Title: TPI Triosephosphate isomerase, Entamoeba histolytica

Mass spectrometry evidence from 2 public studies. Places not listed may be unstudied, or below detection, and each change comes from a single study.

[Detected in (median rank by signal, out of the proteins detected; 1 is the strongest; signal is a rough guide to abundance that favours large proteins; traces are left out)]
cultured cells | no. 29 of 1800 (1 study)
3D intestinal model (Homo sapiens with Entamoeba histolytica) | no. 110 of 1200 (1 study)

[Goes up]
Entamoeba histolytica infection vs uninfected — 3D intestinal tissue model of human colon — quantified only in infected (n=3)